# esxG – ESAT-6-like protein EsxG in Mycobacterium tuberculosis

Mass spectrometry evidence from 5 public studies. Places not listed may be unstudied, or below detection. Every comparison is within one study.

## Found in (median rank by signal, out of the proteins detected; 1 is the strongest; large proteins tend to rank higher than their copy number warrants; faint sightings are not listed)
• cultured cells | rank 1200 of 2200 (4 studies, 690 to 1500)

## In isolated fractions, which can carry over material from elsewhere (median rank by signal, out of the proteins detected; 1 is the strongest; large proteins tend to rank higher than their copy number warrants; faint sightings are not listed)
• cultured cells, culture medium | rank 32 of 730 (1 study)

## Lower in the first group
• corramycin (0.125x MIC, 5 d) vs DMSO [Mycobacterium tuberculosis H37Ra cells grown in 7H9 medium with OADC]: 3x (n=4)
• acid stress pH 4.5 vs pH 6.5 [cell lysate of Mycobacterium tuberculosis clinical isolate S169 cultures]: 3.9x (n=3)
• acid stress pH 4.5 vs pH 6.5 [culture filtrate of Mycobacterium tuberculosis clinical isolate S169 cultures]: 3.3x (n=3)